Title: Protein composition of the hypothalamus in 70-day-old wild-type mice (rows 1–428 of 1713)

Whole hypothalamus was dissected from wild-type mice at 70 days of age and analysed by label-free proteomics. These animals are the non-transgenic controls in a study of the SOD1-G93A mouse model of amyotrophic lateral sclerosis, which asks whether hypothalamic energy metabolism is disturbed early in the disease.

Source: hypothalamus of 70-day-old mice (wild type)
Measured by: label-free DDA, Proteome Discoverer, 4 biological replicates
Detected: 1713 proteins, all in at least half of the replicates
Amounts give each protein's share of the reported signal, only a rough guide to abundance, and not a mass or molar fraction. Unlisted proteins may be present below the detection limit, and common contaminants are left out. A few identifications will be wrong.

rank	gene	protein	share (%)
1	Mbp	Myelin basic protein	3.7
2	Tuba1a	Tubulin alpha-1A chain	3.1
3	Tubb4b	Tubulin beta-4B chain	2.9
4	Plp1	Myelin proteolipid protein	2.6
5	Actb	Actin, cytoplasmic 1	2.4
6	Gapdh	Glyceraldehyde-3-phosphate dehydrogenase	1.6
7	Atp1a2	Sodium/potassium-transporting ATPase subunit alpha-2	1.2
8	Actbl2	Beta-actin-like protein 2	1.2
9	Sptan1	Spectrin alpha chain, non-erythrocytic 1	1.2
10	Atp1a3	Sodium/potassium-transporting ATPase subunit alpha-3	0.98
11	Slc25a4	ADP/ATP translocase 1	0.95
12	Dpysl2	Dihydropyrimidinase-related protein 2	0.93
13	Tubb2a	Tubulin beta-2A chain	0.85
14	Ywhae	14-3-3 protein epsilon	0.78
15	Ckb	Creatine kinase B-type	0.76
16	Calm2	Calmodulin-2	0.71
17	Arf1	ADP-ribosylation factor 1	0.7
18	Atp1b1	Sodium/potassium-transporting ATPase subunit beta-1	0.68
19	Atp5f1a	ATP synthase F(1) complex subunit alpha, mitochondrial	0.68
20	Aldoa	Fructose-bisphosphate aldolase A	0.66
21	Atp5f1b	ATP synthase F(1) complex catalytic subunit beta, mitochondrial	0.64
22	Pkm	Pyruvate kinase PKM	0.58
23	Mdh1	Malate dehydrogenase, cytoplasmic	0.57
24	Ppia	Peptidyl-prolyl cis-trans isomerase A	0.55
25	Ywhaq	14-3-3 protein theta	0.54
26	Cnp	2',3'-cyclic-nucleotide 3'-phosphodiesterase	0.54
27	Atp6v1b2	V-type proton ATPase subunit B, brain isoform	0.52
28	Tuba4a	Tubulin alpha-4A chain	0.51
29	Eno1	Alpha-enolase	0.51
30	Basp1	Brain acid soluble protein 1	0.5
31	Ywhaz	14-3-3 protein zeta/delta	0.5
32	Hspa8	Heat shock cognate 71 kDa protein	0.5
33	Mdh2	Malate dehydrogenase, mitochondrial	0.48
34	Eef1a1	Elongation factor 1-alpha 1	0.42
35	Tpi1	Triosephosphate isomerase	0.41
36	Slc25a5	ADP/ATP translocase 2	0.4
37	Hsp90aa1	Heat shock protein HSP 90-alpha	0.34
38	Ldhb	L-lactate dehydrogenase B chain	0.34
39	Uchl1	Ubiquitin carboxyl-terminal hydrolase isozyme L1	0.33
40	Rps27a	Ubiquitin-ribosomal protein eS31 fusion protein	0.33
41	Glul	Glutamine synthetase	0.33
42	Slc6a11	Sodium- and chloride-dependent GABA transporter 3	0.32
43	Slc1a2	Excitatory amino acid transporter 2	0.32
44	Atp2b2	Plasma membrane calcium-transporting ATPase 2	0.32
45	Got2	Aspartate aminotransferase, mitochondrial	0.31
46	Eno2	Gamma-enolase	0.31
47	Stx1b	Syntaxin-1B	0.3
48	Tubb6	Tubulin beta-6 chain	0.3
49	Tubb5	Tubulin beta-5 chain	0.3
50	Sod1	Superoxide dismutase [Cu-Zn]	0.29
51	Gnb1	Guanine nucleotide-binding protein G(I)/G(S)/G(T) subunit beta-1	0.29
52	Stxbp1	Syntaxin-binding protein 1	0.28
53	Apoa1	Apolipoprotein A-I	0.28
54	Gnao1	Guanine nucleotide-binding protein G(o) subunit alpha	0.28
55	Aco2	Aconitate hydratase, mitochondrial	0.27
56	Vdac1	Non-selective voltage-gated ion channel VDAC1	0.27
57	Cfl1	Cofilin-1	0.26
58	Slc25a3	Solute carrier family 25 member 3	0.25
59	Tubb3	Tubulin beta-3 chain	0.25
60	Pgk1	Phosphoglycerate kinase 1	0.25
61	Camk2a	Calcium/calmodulin-dependent protein kinase type II subunit alpha	0.25
62	Uqcrfs1	Cytochrome b-c1 complex subunit Rieske, mitochondrial	0.25
63	Mtco2	Cytochrome c oxidase subunit 2	0.25
64	Ywhag	14-3-3 protein gamma	0.25
65	Snca	Alpha-synuclein	0.24
66	Coro1a	Coronin-1A	0.24
67	Cox6c	Cytochrome c oxidase subunit 6C	0.23
68	Mapt	Microtubule-associated protein tau	0.23
69	Gpm6a	Neuronal membrane glycoprotein M6-a	0.22
70	Pcsk1n	ProSAAS	0.22
71	Cs	Citrate synthase, mitochondrial	0.21
72	Got1	Aspartate aminotransferase, cytoplasmic	0.21
73	Nefl	Neurofilament light polypeptide	0.21
74	Aldoc	Fructose-bisphosphate aldolase C	0.21
75	Cycs	Cytochrome c, somatic	0.2
76	Syn1	Synapsin-1	0.2
77	Ahcyl1	S-adenosylhomocysteine hydrolase-like protein 1	0.2
78	Nme1	Nucleoside diphosphate kinase A	0.2
79	Echs1	Enoyl-CoA hydratase, mitochondrial	0.2
80	Apoo	MICOS complex subunit Mic26	0.2
81	Atp2a2	Sarcoplasmic/endoplasmic reticulum calcium ATPase 2	0.2
82	Cox5a	Cytochrome c oxidase subunit 5A, mitochondrial	0.2
83	Atp5f1d	ATP synthase F(1) complex subunit delta, mitochondrial	0.2
84	Hsp90ab1	Heat shock protein HSP 90-beta	0.19
85	Hspd1	60 kDa heat shock protein, mitochondrial	0.19
86	Mif	Macrophage migration inhibitory factor	0.19
87	Sncb	Beta-synuclein	0.19
88	Tubb4a	Tubulin beta-4A chain	0.19
89	Npepps	Puromycin-sensitive aminopeptidase	0.18
90	Ncam1	Neural cell adhesion molecule 1	0.18
91	Ckmt1	Creatine kinase U-type, mitochondrial	0.18
92	Tubb2b	Tubulin beta-2B chain	0.18
93	Syn2	Synapsin-2	0.18
94	Dnm1	Dynamin-1	0.18
95	Ndufa4	Cytochrome c oxidase subunit NDUFA4	0.18
96	Ap2a1	AP-2 complex subunit alpha-1	0.18
97	Acta1	Actin, alpha skeletal muscle	0.18
98	Tnr	Tenascin-R	0.18
99	Hk1	Hexokinase-1	0.17
100	Pebp1	Phosphatidylethanolamine-binding protein 1	0.17
101	Cox5b	Cytochrome c oxidase subunit 5B, mitochondrial	0.17
102	Prps1	Ribose-phosphate pyrophosphokinase 1	0.17
103	Calb2	Calretinin	0.17
104	Cox6b1	Cytochrome c oxidase subunit 6B1	0.17
105	Prdx5	Peroxiredoxin-5, mitochondrial	0.17
106	Tppp	Tubulin polymerization-promoting protein	0.17
107	Hspe1	10 kDa heat shock protein, mitochondrial	0.17
108	Gap43	Neuromodulin	0.16
109	Ass1	Argininosuccinate synthase	0.16
110	Idh3a	Isocitrate dehydrogenase [NAD] subunit alpha, mitochondrial	0.16
111	Cox4i1	Cytochrome c oxidase subunit 4 isoform 1, mitochondrial	0.16
112	Anxa6	Annexin A6	0.16
113	Rac1	Ras-related C3 botulinum toxin substrate 1	0.16
114	Prdx2	Peroxiredoxin-2	0.16
115	Atp6v1a	V-type proton ATPase catalytic subunit A	0.16
116	Nefm	Neurofilament medium polypeptide	0.15
117	Marcks	Myristoylated alanine-rich C-kinase substrate	0.15
118	Ppp3ca	Protein phosphatase 3 catalytic subunit alpha	0.15
119	Rtn3	Reticulon-3	0.15
120	Sh3gl2	Endophilin-A1	0.15
121	Atcay	Caytaxin	0.15
122	Atp5mk	ATP synthase F(0) complex subunit k, mitochondrial	0.15
123	Sfpq	Splicing factor, proline- and glutamine-rich	0.14
124	Ywhab	14-3-3 protein beta/alpha	0.14
125	Gdi1	Rab GDP dissociation inhibitor alpha	0.14
126	Ganab	Neutral alpha-glucosidase AB	0.14
127	Pgam1	Phosphoglycerate mutase 1	0.14
128	Atp6v1e1	V-type proton ATPase subunit E 1	0.14
129	Gsto1	Glutathione S-transferase omega-1	0.14
130	Atp5po	ATP synthase peripheral stalk subunit OSCP, mitochondrial	0.14
131	Atp5pd	ATP synthase peripheral stalk subunit d, mitochondrial	0.14
132	Rtn1	Reticulon-1	0.14
133	Rab3c	Ras-related protein Rab-3C	0.14
134	Hint1	Adenosine 5'-monophosphoramidase HINT1	0.13
135	Gstm1	Glutathione S-transferase Mu 1	0.13
136	Crmp1	Dihydropyrimidinase-related protein 1	0.13
137	Nsf	Vesicle-fusing ATPase	0.13
138	Ldha	L-lactate dehydrogenase A chain	0.13
139	Lasp1	LIM and SH3 domain protein 1	0.13
140	Rab3a	Ras-related protein Rab-3A	0.13
141	Sucla2	Succinate--CoA ligase [ADP-forming] subunit beta, mitochondrial	0.13
142	Rab14	Ras-related protein Rab-14	0.13
143	Prdx1	Peroxiredoxin-1	0.13
144	Cct6a	T-complex protein 1 subunit zeta	0.13
145	Cltc	Clathrin heavy chain 1	0.12
146	Uqcrc2	Cytochrome b-c1 complex subunit 2, mitochondrial	0.12
147	Syp	Synaptophysin	0.12
148	Atp1b2	Sodium/potassium-transporting ATPase subunit beta-2	0.12
149	Vsnl1	Visinin-like protein 1	0.12
150	Nceh1	Neutral cholesterol ester hydrolase 1	0.12
151	Hsp90b1	Endoplasmin	0.12
152	Ywhah	14-3-3 protein eta	0.12
153	Uqcrc1	Cytochrome b-c1 complex subunit 1, mitochondrial	0.12
154	Camk2b	Calcium/calmodulin-dependent protein kinase type II subunit beta	0.12
155	Gnb2	Guanine nucleotide-binding protein G(I)/G(S)/G(T) subunit beta-2	0.12
156	Slc1a3	Excitatory amino acid transporter 1	0.12
157	Lonp1	Lon protease homolog, mitochondrial	0.12
158	Pacsin1	Protein kinase C and casein kinase substrate in neurons protein 1	0.12
159	Bin1	Myc box-dependent-interacting protein 1	0.12
160	Glud1	Glutamate dehydrogenase 1, mitochondrial	0.12
161	Abat	4-aminobutyrate aminotransferase, mitochondrial	0.12
162	Sptbn1	Spectrin beta chain, non-erythrocytic 1	0.12
163	Gpi	Glucose-6-phosphate isomerase	0.12
164	Ina	Alpha-internexin	0.12
165	Ndrg2	Protein NDRG2	0.12
166	Map1b	Microtubule-associated protein 1B	0.12
167	Vamp2	Vesicle-associated membrane protein 2	0.11
168	Stmn1	Stathmin	0.11
169	Vdac2	Non-selective voltage-gated ion channel VDAC2	0.11
170	Mapk9	Mitogen-activated protein kinase 9	0.11
171	Mog	Myelin-oligodendrocyte glycoprotein	0.11
172	Atp5f1c	ATP synthase F(1) complex subunit gamma, mitochondrial	0.11
173	Cend1	Cell cycle exit and neuronal differentiation protein 1	0.11
174	Clip2	CAP-Gly domain-containing linker protein 2	0.11
175	Dlst	Dihydrolipoyllysine-residue succinyltransferase component of 2-oxoglutarate dehydrogenase complex, mitochondrial	0.11
176	Cox7a2	Cytochrome c oxidase subunit 7A2, mitochondrial	0.11
177	Acat1	Acetyl-CoA acetyltransferase, mitochondrial	0.11
178	Dlat	Dihydrolipoyllysine-residue acetyltransferase component of pyruvate dehydrogenase complex, mitochondrial	0.11
179	Thy1	Thy-1 membrane glycoprotein	0.11
180	Slc25a18	Mitochondrial glutamate carrier 2	0.11
181	Pak1	Serine/threonine-protein kinase PAK 1	0.11
182	Tbcb	Tubulin-folding cofactor B	0.11
183	Ppp2r2a	Serine/threonine-protein phosphatase 2A 55 kDa regulatory subunit B alpha isoform	0.11
184	Cyc1	Cytochrome c1, heme protein, mitochondrial	0.11
185	Pdhb	Pyruvate dehydrogenase E1 component subunit beta, mitochondrial	0.1
186	Slc3a2	Amino acid transporter heavy chain SLC3A2	0.1
187	Atp5pb	ATP synthase peripheral stalk subunit b, mitochondrial	0.1
188	Clta	Clathrin light chain A	0.1
189	Dbi	Acyl-CoA-binding protein	0.1
190	Park7	Parkinson disease protein 7 homolog	0.1
191	Ube2v1	Ubiquitin-conjugating enzyme E2 variant 1	0.1
192	Sirt2	NAD-dependent protein deacetylase sirtuin-2	0.099
193	Atp5mf	ATP synthase F(0) complex subunit f, mitochondrial	0.098
194	Pdha1	Pyruvate dehydrogenase E1 component subunit alpha, somatic form, mitochondrial	0.098
195	Gng2	Guanine nucleotide-binding protein G(I)/G(S)/G(O) subunit gamma-2	0.098
196	Ube2n	Ubiquitin-conjugating enzyme E2 N	0.098
197	Aldh2	Aldehyde dehydrogenase, mitochondrial	0.096
198	Hnrnpa2b1	Heterogeneous nuclear ribonucleoproteins A2/B1	0.096
199	Txn	Thioredoxin	0.095
200	Septin5	Septin-5	0.095
201	Sod2	Superoxide dismutase [Mn], mitochondrial	0.095
202	Septin7	Septin-7	0.095
203	Map2	Microtubule-associated protein 2	0.094
204	Vamp1	Vesicle-associated membrane protein 1	0.094
205	Dld	Dihydrolipoyl dehydrogenase, mitochondrial	0.093
206	Atp5pf	ATP synthase peripheral stalk subunit F6, mitochondrial	0.092
207	Dynll2	Dynein light chain 2, cytoplasmic	0.091
208	Gatd3	Glutamine amidotransferase-like class 1 domain-containing protein 3, mitochondrial	0.091
209	Pgm1	Phosphoglucomutase-1	0.089
210	Syt1	Synaptotagmin-1	0.089
211	Ca2	Carbonic anhydrase 2	0.089
212	Atp5f1e	ATP synthase F(1) complex subunit epsilon, mitochondrial	0.089
213	Rab10	Ras-related protein Rab-10	0.089
214	Cltb	Clathrin light chain B	0.089
215	Ap2m1	AP-2 complex subunit mu	0.089
216	Ndufa6	NADH dehydrogenase [ubiquinone] 1 alpha subcomplex subunit 6	0.088
217	Myh10	Myosin-10	0.088
218	Atp1a1	Sodium/potassium-transporting ATPase subunit alpha-1	0.087
219	Tkt	Transketolase	0.086
220	Immt	MICOS complex subunit Mic60	0.085
221	Cbr4	3-oxoacyl-[acyl-carrier-protein] reductase	0.084
222	Ap2b1	AP-2 complex subunit beta	0.084
223	Ppp2r1a	Serine/threonine-protein phosphatase 2A 65 kDa regulatory subunit A alpha isoform	0.084
224	Fabp3	Fatty acid-binding protein, heart	0.082
225	H2bc3	Histone H2B type 1-B	0.082
226	Asap2	Arf-GAP with SH3 domain, ANK repeat and PH domain-containing protein 2	0.082
227	H4c1	Histone H4	0.082
228	Prdx6	Peroxiredoxin-6	0.082
229	Dpysl3	Dihydropyrimidinase-related protein 3	0.082
230	Pzp	Pregnancy zone protein	0.081
231	Snap25	Synaptosomal-associated protein 25	0.08
232	Rap1gds1	Rap1 GTPase-GDP dissociation stimulator 1	0.08
233	Ogdh	2-oxoglutarate dehydrogenase complex component E1	0.08
234	Prkaca	cAMP-dependent protein kinase catalytic subunit alpha	0.079
235	Atp5me	ATP synthase F(0) complex subunit e, mitochondrial	0.079
236	Cotl1	Coactosin-like protein	0.079
237	Slc25a12	Electrogenic aspartate/glutamate antiporter SLC25A12, mitochondrial	0.079
238	Gria2	Glutamate receptor 2	0.078
239	Psap	Prosaposin	0.077
240	Ncan	Neurocan core protein	0.077
241	Rps11	Small ribosomal subunit protein uS17	0.076
242	Sdha	Succinate dehydrogenase [ubiquinone] flavoprotein subunit, mitochondrial	0.076
243	Syngr3	Synaptogyrin-3	0.076
244	Igsf8	Immunoglobulin superfamily member 8	0.075
245	Sv2a	Synaptic vesicle glycoprotein 2A	0.075
246	Plec	Plectin	0.074
247	Tagln3	Transgelin-3	0.073
248	Pgrmc1	Membrane-associated progesterone receptor component 1	0.073
249	Map6	Microtubule-associated protein 6	0.073
250	Atp6v0d1	V-type proton ATPase subunit d 1	0.072
251	Actg1	Actin, cytoplasmic 2	0.072
252	Pygb	Glycogen phosphorylase, brain form	0.072
253	Pdxk	Pyridoxal kinase	0.071
254	Calr	Calreticulin	0.071
255	Pcp4	Calmodulin regulator protein PCP4	0.07
256	Acly	ATP-citrate synthase	0.069
257	Hadh	Hydroxyacyl-coenzyme A dehydrogenase, mitochondrial	0.069
258	Tpm3	Tropomyosin alpha-3 chain	0.069
259	Ran	GTP-binding nuclear protein Ran	0.069
260	Fabp5	Fatty acid-binding protein 5	0.068
261	Qdpr	Dihydropteridine reductase	0.068
262	Fkbp1a	Peptidyl-prolyl cis-trans isomerase FKBP1A	0.068
263	Napg	Gamma-soluble NSF attachment protein	0.068
264	Ptprz1	Receptor-type tyrosine-protein phosphatase zeta	0.068
265	Vat1l	Synaptic vesicle membrane protein VAT-1 homolog-like	0.067
266	Slc25a11	Mitochondrial 2-oxoglutarate/malate carrier protein	0.067
267	Dpysl5	Dihydropyrimidinase-related protein 5	0.067
268	Ndufs1	NADH-ubiquinone oxidoreductase 75 kDa subunit, mitochondrial	0.066
269	Arhgdia	Rho GDP-dissociation inhibitor 1	0.066
270	Cisd1	CDGSH iron-sulfur domain-containing protein 1	0.066
271	Mtatp8	ATP synthase F(0) complex subunit 8	0.066
272	Gfap	Glial fibrillary acidic protein	0.066
273	Rab1a	Ras-related protein Rab-1A	0.066
274	Ndufv1	NADH dehydrogenase [ubiquinone] flavoprotein 1, mitochondrial	0.065
275	H2az2	Histone H2A.V	0.065
276	Hspa4l	Heat shock 70 kDa protein 4L	0.063
277	Napb	Beta-soluble NSF attachment protein	0.063
278	Cap1	Adenylyl cyclase-associated protein 1	0.062
279	Atp5mg	ATP synthase F(0) complex subunit g, mitochondrial	0.062
280	Cd81	CD81 antigen	0.061
281	Psmd2	26S proteasome non-ATPase regulatory subunit 2	0.061
282	Ndufa10	NADH dehydrogenase [ubiquinone] 1 alpha subcomplex subunit 10, mitochondrial	0.061
283	Aldh5a1	Succinate-semialdehyde dehydrogenase, mitochondrial	0.061
284	Map2k1	Dual specificity mitogen-activated protein kinase kinase 1	0.061
285	Pfkm	ATP-dependent 6-phosphofructokinase, muscle type	0.061
286	Atp6v0a1	V-type proton ATPase 116 kDa subunit a 1	0.06
287	Septin3	Neuronal-specific septin-3	0.06
288	Tppp3	Tubulin polymerization-promoting protein family member 3	0.06
289	Cct4	T-complex protein 1 subunit delta	0.059
290	Ahcyl2	Putative adenosylhomocysteinase 3	0.059
291	Hspa4	Heat shock 70 kDa protein 4	0.058
292	Uba1	Ubiquitin-like modifier-activating enzyme 1	0.058
293	Scg2	Secretogranin-2	0.058
294	Aldh6a1	Methylmalonate-semialdehyde/malonate-semialdehyde dehydrogenase [acylating], mitochondrial	0.057
295	Bcan	Brevican core protein	0.057
296	Sfxn3	Sideroflexin-3	0.057
297	Mapk1	Mitogen-activated protein kinase 1	0.057
298	Dstn	Destrin	0.057
299	Tufm	Elongation factor Tu, mitochondrial	0.057
300	Snap91	Clathrin coat assembly protein AP180	0.057
301	Uqcrb	Cytochrome b-c1 complex subunit 7	0.056
302	Fth1	Ferritin heavy chain	0.056
303	Suclg1	Succinate--CoA ligase [ADP/GDP-forming] subunit alpha, mitochondrial	0.056
304	Hspa9	Stress-70 protein, mitochondrial	0.055
305	Slc32a1	Vesicular inhibitory amino acid transporter	0.055
306	Sec22b	Vesicle-trafficking protein SEC22b	0.055
307	Uqcrq	Cytochrome b-c1 complex subunit 8	0.055
308	Ddah1	N(G),N(G)-dimethylarginine dimethylaminohydrolase 1	0.055
309	Atp6v1g2	V-type proton ATPase subunit G 2	0.055
310	Ndufab1	Acyl carrier protein, mitochondrial	0.055
311	Pura	Transcriptional activator protein Pur-alpha	0.054
312	Scamp5	Secretory carrier-associated membrane protein 5	0.054
313	Atp6v1c1	V-type proton ATPase subunit C 1	0.054
314	Hspa12a	Heat shock 70 kDa protein 12A	0.054
315	Vdac3	Non-selective voltage-gated ion channel VDAC3	0.054
316	Slc4a4	Electrogenic sodium bicarbonate cotransporter 1	0.053
317	Gnaq	Guanine nucleotide-binding protein G(q) subunit alpha	0.053
318	Ncdn	Neurochondrin	0.053
319	Npm1	Nucleophosmin	0.052
320	Ppp3r1	Calcineurin subunit B type 1	0.051
321	Acot7	Cytosolic acyl coenzyme A thioester hydrolase	0.051
322	Pfn2	Profilin-2	0.051
323	Mapre3	Microtubule-associated protein RP/EB family member 3	0.051
324	Vcp	Transitional endoplasmic reticulum ATPase	0.051
325	Canx	Calnexin	0.05
326	Nptn	Neuroplastin	0.05
327	Scrn1	Secernin-1	0.05
328	Oxct1	Succinyl-CoA:3-ketoacid coenzyme A transferase 1, mitochondrial	0.05
329	Ndufa13	NADH dehydrogenase [ubiquinone] 1 alpha subcomplex subunit 13	0.05
330	Mtpn	Myotrophin	0.05
331	Elavl1	ELAV-like protein 1	0.05
332	Ndufs3	NADH dehydrogenase [ubiquinone] iron-sulfur protein 3, mitochondrial	0.049
333	Sfxn5	Sideroflexin-5	0.049
334	Ndufs4	NADH dehydrogenase [ubiquinone] iron-sulfur protein 4, mitochondrial	0.049
335	Actr1a	Alpha-centractin	0.049
336	Kcnj10	ATP-sensitive inward rectifier potassium channel 10	0.049
337	Gdi2	Rab GDP dissociation inhibitor beta	0.049
338	Phb1	Prohibitin 1	0.049
339	Stx1a	Syntaxin-1A	0.048
340	Hnrnpk	Heterogeneous nuclear ribonucleoprotein K	0.048
341	Septin6	Septin-6	0.048
342	Stip1	Stress-induced-phosphoprotein 1	0.048
343	Syngr1	Synaptogyrin-1	0.048
344	Hprt1	Hypoxanthine-guanine phosphoribosyltransferase	0.047
345	Cttn	Src substrate cortactin	0.047
346	Mag	Myelin-associated glycoprotein	0.047
347	Pi4ka	Phosphatidylinositol 4-kinase alpha	0.047
348	Idh3g	Isocitrate dehydrogenase [NAD] subunit gamma 1, mitochondrial	0.047
349	Map1lc3b	Microtubule-associated protein 1 light chain 3 beta	0.047
350	Eif4b	Eukaryotic translation initiation factor 4B	0.046
351	Fh	Fumarate hydratase, mitochondrial	0.046
352	Rab7a	Ras-related protein Rab-7a	0.046
353	Ndufs2	NADH dehydrogenase [ubiquinone] iron-sulfur protein 2, mitochondrial	0.046
354	Slc12a5	Solute carrier family 12 member 5	0.046
355	Khdrbs1	KH domain-containing, RNA-binding, signal transduction-associated protein 1	0.046
356	Cyrib	CYFIP-related Rac1 interactor B	0.045
357	Hnrnpd	Heterogeneous nuclear ribonucleoprotein D0	0.045
358	Rps2	Small ribosomal subunit protein uS5	0.045
359	Ppib	Peptidyl-prolyl cis-trans isomerase B	0.045
360	Prdx3	Thioredoxin-dependent peroxide reductase, mitochondrial	0.045
361	Wdr1	WD repeat-containing protein 1	0.045
362	Ppp2r5e	Serine/threonine-protein phosphatase 2A 56 kDa regulatory subunit epsilon isoform	0.045
363	Phgdh	D-3-phosphoglycerate dehydrogenase	0.045
364	Ptms	Parathymosin	0.045
365	Atp6v1h	V-type proton ATPase subunit H	0.044
366	Eef1g	Elongation factor 1-gamma	0.044
367	Abi1	Abl interactor 1	0.044
368	Rab11b	Ras-related protein Rab-11B	0.044
369	Ap2a2	AP-2 complex subunit alpha-2	0.044
370	Hspa5	Endoplasmic reticulum chaperone BiP	0.044
371	Cadm4	Cell adhesion molecule 4	0.044
372	Slc6a1	Sodium- and chloride-dependent GABA transporter 1	0.044
373	Ak1	Adenylate kinase isoenzyme 1	0.043
374	Ddt	D-dopachrome decarboxylase	0.043
375	Ndufb10	NADH dehydrogenase [ubiquinone] 1 beta subcomplex subunit 10	0.043
376	Palm	Paralemmin-1	0.043
377	Fscn1	Fascin	0.043
378	Slc25a22	Mitochondrial glutamate carrier 1	0.043
379	Cand1	Cullin-associated NEDD8-dissociated protein 1	0.043
380	Atp6v1d	V-type proton ATPase subunit D	0.043
381	Pdia3	Protein disulfide-isomerase A3	0.043
382	Lgalsl	Galectin-related protein	0.043
383	Ctbp1	C-terminal-binding protein 1	0.043
384	Efhd2	EF-hand domain-containing protein D2	0.042
385	Nme2	Nucleoside diphosphate kinase B	0.042
386	Pea15	Astrocytic phosphoprotein PEA-15	0.042
387	Actr3	Actin-related protein 3	0.041
388	Ank2	Ankyrin-2	0.041
389	Tomm70	Mitochondrial import receptor subunit TOM70	0.04
390	Tubal3	Tubulin alpha chain-like 3	0.04
391	Cplx2	Complexin-2	0.04
392	Gsn	Gelsolin	0.04
393	Gstm5	Glutathione S-transferase Mu 5	0.04
394	Tf	Serotransferrin	0.04
395	Snx3	Sorting nexin-3	0.04
396	Vapb	Vesicle-associated membrane protein-associated protein B	0.04
397	Septin11	Septin-11	0.039
398	Amph	Amphiphysin	0.039
399	Rap1a	Ras-related protein Rap-1A	0.039
400	Vat1	Synaptic vesicle membrane protein VAT-1 homolog	0.039
401	Anxa5	Annexin A5	0.039
402	Cct7	T-complex protein 1 subunit eta	0.039
403	Sh3glb2	Endophilin-B2	0.039
404	Flot2	Flotillin-2	0.039
405	Dnm1l	Dynamin-1-like protein	0.039
406	Apoe	Apolipoprotein E	0.038
407	Pcbp1	Poly(rC)-binding protein 1	0.038
408	Ndufa8	NADH dehydrogenase [ubiquinone] 1 alpha subcomplex subunit 8	0.038
409	Uqcrh	Cytochrome b-c1 complex subunit 6, mitochondrial	0.038
410	Capza2	F-actin-capping protein subunit alpha-2	0.038
411	Gda	Guanine deaminase	0.038
412	Gad2	Glutamate decarboxylase 2	0.038
413	Cbr1	Carbonyl reductase [NADPH] 1	0.038
414	Ndufa12	NADH dehydrogenase [ubiquinone] 1 alpha subcomplex subunit 12	0.037
415	Bdh1	D-beta-hydroxybutyrate dehydrogenase, mitochondrial	0.037
416	Glo1	Lactoylglutathione lyase	0.037
417	Otub1	Ubiquitin thioesterase OTUB1	0.037
418	Set	Protein SET	0.037
419	Rhoa	Transforming protein RhoA	0.037
420	Hpcal1	Hippocalcin-like protein 1	0.037
421	Eif4h	Eukaryotic translation initiation factor 4H	0.037
422	Ndufv2	NADH dehydrogenase [ubiquinone] flavoprotein 2, mitochondrial	0.036
423	Dpysl4	Dihydropyrimidinase-related protein 4	0.036
424	Gsta4	Glutathione S-transferase A4	0.036
425	Ggct	Gamma-glutamylcyclotransferase	0.036
426	Ndufs6	NADH dehydrogenase [ubiquinone] iron-sulfur protein 6, mitochondrial	0.036
427	Anp32a	Acidic leucine-rich nuclear phosphoprotein 32 family member A	0.036
428	Bcas1	Breast carcinoma-amplified sequence 1 homolog	0.035

Blood proteins such as haemoglobin and albumin appear near the top, probably from residual blood in the tissue. Myelin components, tubulins, Na+/K+-ATPase subunits and glycolytic enzymes dominate, along with astrocyte markers such as glutamine synthetase, the glutamate transporter EAAT2 and the GABA transporter GAT3.